**HPCAL1 (Hippocalcin-like protein 1), Felis catus**

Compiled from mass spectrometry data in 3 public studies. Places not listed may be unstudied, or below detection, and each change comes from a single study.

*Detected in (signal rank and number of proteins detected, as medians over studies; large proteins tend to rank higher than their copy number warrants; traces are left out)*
oocytes — rank 1400 of 3200 (1 study)
blood serum — rank 1100 of 1600 (1 study)
renal medulla — rank 1400 of 2400 (1 study)